Title: Triticum aestivum LOC123040814 Uncharacterized protein [A0A3B5XWM9]

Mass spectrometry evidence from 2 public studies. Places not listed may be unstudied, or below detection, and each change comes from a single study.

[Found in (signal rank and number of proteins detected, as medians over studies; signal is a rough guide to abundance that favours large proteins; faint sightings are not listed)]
- root  #970 of 6100 (1 study)
- leaf  #2500 of 4100 (1 study)

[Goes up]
- leaves of hydroponically grown wheat seedlings (cultivar Leningradskaya 6); drought (20% PEG-6000, 8 days) vs control: 1.3x (n=3)